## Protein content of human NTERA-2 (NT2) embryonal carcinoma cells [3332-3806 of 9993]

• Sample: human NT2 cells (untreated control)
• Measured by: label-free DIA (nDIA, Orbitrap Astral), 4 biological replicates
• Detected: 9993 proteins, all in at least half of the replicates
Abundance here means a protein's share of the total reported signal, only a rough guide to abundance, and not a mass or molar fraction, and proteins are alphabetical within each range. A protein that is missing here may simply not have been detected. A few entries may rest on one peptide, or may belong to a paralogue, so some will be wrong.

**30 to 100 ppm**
• ACP2
• ACSL5
• ADD2
• ADO
• AFG2A
• AGAP3
• AKAP17A
• ALG2
• ANAPC1
• ANAPC5
• ANK3
• ANKMY2
• ANKZF1
• ANO10
• APOO
• ARAF
• ARHGAP35
• ARHGEF1
• ARID2
• ARL15
• ARL6IP1
• AS3MT
• ASCC3
• ASF1A
• ASF1B
• ASMTL
• ASRGL1
• ATAD2B
• ATG9A
• ATP2B4
• ATP6V0A2
• ATP6V0D2
• ATXN2
• AUH
• AVL9
• BAIAP2L1
• BCAM
• BCKDHA
• BCKDK
• BIRC6
• BLOC1S2
• BNIP1
• C5orf22
• CA2
• CBLL1
• CCZ1B/CCZ1
• CD81
• CDC20
• CDC26
• CDK5
• CEP131
• CFAP46
• CHMP5
• CHTF18
• CISD1
• CLUL1
• CNOT11
• COG4
• COG6
• COL6A2
• COX7A2L
• CSNK1E
• CTSK
• CUTC
• CWC27
• CYB5R1
• DDX51
• DENND10P1
• DGCR8
• DHODH
• DHX33
• DIAPH2
• DIP2B
• DNAAF10
• DSP
• DUS2
• EIF4E2
• ERAP1
• EXOC3
• FADD
• FAM120A
• FGD4
• FIGNL1
• FN1
• FRG1
• FTSJ1
• GABPA
• GALNT1
• GALNT7
• GAN
• GEMIN2
• GEMIN6
• GINS1
• GJA1
• GMNN
• GOLGA6L6/GOLGA6L22
• GOLGB1
• GOSR1
• GPC1
• GSTM3
• GSTM5
• GUK1
• HAGH
• HCFC2
• HCK
• HDAC6
• HDHD3
• HPF1
• HTATSF1
• IER3IP1
• IMPACT
• INCENP
• INTS5
• INTS7
• ITGAE
• ITGAV
• ITPK1
• KAT8
• KDELR2
• KIDINS220
• KIF20A
• KIF21A
• KIN
• KYAT1
• L1RE1
• LDAH
• LEMD2
• LGALSL
• LIX1L
• LMCD1
• LNPK
• LSR
• MAL2
• MAN2A1
• MAN2B1
• MCFD2
• MCU
• MED22
• MED30
• MFGE8
• MPHOSPH10
• MPI
• MRGBP
• MRPS24
• MRPS33
• MRPS5
• MSTO1
• MT-ND1
• MTMR2
• MVK
• MYD88
• MYO9A
• NARS2
• NAV1
• NBN
• NDUFAF7
• NDUFB2
• NIT1
• NT5C3B
• NT5DC3
• NUBP1
• NUDT16L1
• NUF2
• NUMBL
• OAS3
• OGFOD1
• ORC5
• P3H3
• PACSIN3
• PAPOLG
• PAPSS2
• PATL1
• PCCB
• PCDHGB6
• PCF11
• PCSK9
• PCYOX1L
• PCYT2
• PDIA5
• PDLIM2
• PDXP
• PEX5
• PGGT1B
• PHACTR4
• PHLDB1
• PHLDB2
• PIGK
• PIK3C3
• PIP4K2C
• PMF1
• PMS1
• POFUT1
• POGLUT3
• POLR3B
• POLR3G
• POM121C
• PPIL2
• PPP1R9B
• PRICKLE3
• PRKAG2
• PRKAR2B
• PRKCI
• PRUNE1
• PTER
• PURB
• PYCR3
• QRSL1
• RAB11FIP1
• RAB23
• RAB9A
• RABGGTA
• RAMAC
• RBM12B
• RBM15B
• RBM19
• RBM33
• RBM5
• RCOR1
• REEP4
• RNF213
• RNF214
• RPIA
• RPTOR
• RRP8
• RWDD1
• SAMD1
• SCAF11
• SCML2
• SCPEP1
• SCYL1
• SDAD1
• SDF2L1
• SEC24A
• SELENOH
• SERPINB1
• SETX
• SFSWAP
• SHPK
• SHTN1
• SLC25A12
• SLC30A7
• SLC31A1
• SLC38A1
• SLC39A10
• SLC44A1
• SLC7A1
• SLF1
• SMARCAD1
• SMG1
• SMG8
• SMIM20
• SQLE
• SRGAP2
• SRP19
• SSBP3
• STEEP1
• STRN
• STX4
• STX8
• SYVN1
• TAB1
• TARBP2
• TDRD12
• TELO2
• TGOLN2
• THAP11
• TIMM9
• TMEM106B
• TMEM167A
• TMEM209
• TMTC3
• TMX4
• TOR1A
• TRIM24
• TRIM32
• TRIP11
• TRMT61A
• TTI1
• TTI2
• TUBGCP3
• UBAC1
• UBE2E2
• UBE2Q1
• UQCC5
• URB1
• USP19
• USP28
• UTP6
• VIPAS39
• VPS45
• WAPL
• WASH3P/WASH2P
• WDR6
• WDR70
• WIPF2
• WTAP
• XAB2
• XPO4
• XPO6
• YTHDF1
• ZFYVE19
• ZNF281

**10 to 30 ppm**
• ACAD8
• ACBD6
• ACOT8
• ACTR1B
• AHNAK2
• AK6
• AKR1C1
• ANKLE2
• ANKRD28
• AOC3
• AP3S2
• APIP
• APLP2
• ARAP1
• ARFGEF2
• ARHGDIB
• ARHGEF11
• ARIH1
• ATG5
• ATRX
• BAZ2A
• BCL10
• BCS1L
• BEND3
• BID
• BLOC1S1
• BRAT1
• BRCC3
• BRD1
• BSCL2
• C1QTNF6
• C9orf78
• CADM1
• CAMSAP2
• CARS2
• CC2D1A
• CCDC97
• CDC40
• CDCA5
• CHMP3
• CHUK
• CIT
• CLN6
• CMTM3
• CNPY3
• COG2
• COMMD10
• DCAF1
• DDX28
• DST
• DYRK1B
• EARS2
• EBF2
• EEFSEC
• ELOA
• EMC8
• ERLEC1
• FAM133B
• FHIP2A
• FNBP4
• FOCAD
• GLDC
• GLRX
• GPR89A/GPR89B
• GPT2
• GSDME
• GTF2E2
• HECW2
• HIKESHI
• HIP1
• HMOX1
• HOOK1
• ICMT
• INTS1
• ITGA5
• ITPR2
• IVNS1ABP
• KIAA0319L
• KMT2A
• L1CAM
• LARP7
• LYN
• MAD1L1
• MB21D2
• MCL1
• MDP1
• MED11
• MED12
• MED15
• MED24
• METTL16
• MFF
• MFSD10
• MGA
• MIPEP
• MLYCD
• MRPS21
• MTFP1
• MYO18A
• NDC80
• NOP10
• NSD2
• NSMCE3
• NUSAP1
• OSBP2
• PARD6G
• PGM2L1
• PLXNB2
• POLR3D
• PPIP5K2
• PPP2R5A
• PPP4R3B
• PREB
• PRRC2B
• PTPN14
• PTPRF
• PUS7L
• PXMP2
• RABAC1
• RABL3
• RB1
• RBBP6
• RBBP8
• REXO4
• RIMS1
• RMDN1
• RNASET2
• RNF181
• RUFY1
• S100A16
• SAC3D1
• SALL2
• SETD2
• SETDB1
• SLC12A4
• SLC30A1
• SMC6
• SNX15
• SNX18
• SNX8
• SPATC1L
• SPR
• SPRYD4
• SSNA1
• STAG1
• STARD7
• STEAP3
• STIM1
• SYNE2
• TACC2
• TBCC
• TIMM8A
• TK1
• TM9SF1
• TNC
• TOMM6
• TP53I11
• TUBAL3
• USP47
• UTRN
• VAMP8
• VCPIP1
• VIRMA
• VPS13C
• VWA8
• WDR48
• WRNIP1
• XPC
• YEATS2
• YIF1A
• ZCCHC8
• ZDHHC20
• ZNF598